**Metabolites identified in blood plasma of control-diet Sprague Dawley rats with undisturbed sleep**

Blood plasma was taken from Sprague Dawley rats fed a standard control diet and allowed to sleep normally. They served as controls in a larger project on how sleep disruption and a prebiotic diet (galactooligosaccharides plus polydextrose) affect rat metabolism and the gut microbiome. Compounds were named by matching fragment spectra from reverse-phase LC-MS/MS to spectral libraries.

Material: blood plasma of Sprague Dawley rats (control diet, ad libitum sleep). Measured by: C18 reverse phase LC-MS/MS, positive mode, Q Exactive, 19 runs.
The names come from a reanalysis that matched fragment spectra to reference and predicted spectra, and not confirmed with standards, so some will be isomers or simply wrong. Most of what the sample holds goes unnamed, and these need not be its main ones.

| metabolite | runs found in |
| --- | --- |
| Pantothenic acid | 19/19 |
| Kynurenine | 18/19 |
| Methionine | 14/19 |
| N-Formylkynurenine | 14/19 |
| Glutamine | 11/19 |
| Histidine | 10/19 |
| Cholic acid | 8/19 |
| Arginine | 5/19 |
| Citrulline | 4/19 |

Kynurenine and N-formylkynurenine both come from the kynurenine pathway of tryptophan breakdown. Arginine and citrulline, which are linked through nitric oxide synthesis and the urea cycle, were also identified. Cholic acid is a primary bile acid made by the liver.